Title: PPM-type phosphatase domain-containing protein (PPM1E) in Gallus gallus

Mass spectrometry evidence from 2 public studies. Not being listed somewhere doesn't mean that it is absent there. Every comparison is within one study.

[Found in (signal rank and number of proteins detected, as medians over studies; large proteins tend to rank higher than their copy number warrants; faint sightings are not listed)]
- brain; no. 2500 of 6300 (1 study)

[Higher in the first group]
- day 15 vs day 1 of chondrogenic culture — chondrogenic micromass cultures from chicken embryonic limb bud chondroprogenitor cells — 3.5-fold (n=3)
- day 6 vs day 1 of chondrogenic culture — chondrogenic micromass cultures from chicken embryonic limb bud chondroprogenitor cells — 2.6-fold (n=3)